CNOT9 CCR4-NOT transcription complex subunit 9, Bos taurus

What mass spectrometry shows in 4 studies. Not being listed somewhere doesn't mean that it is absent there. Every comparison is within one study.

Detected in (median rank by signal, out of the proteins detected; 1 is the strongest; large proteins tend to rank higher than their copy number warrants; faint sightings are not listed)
  granulosa cells [#2200 of 4100 (1 study)]
  submandibular gland [#2100 of 3100 (1 study)]
  MDBK cells [#2200 of 3100 (1 study)]
  kidney [#3200 of 5200 (1 study)]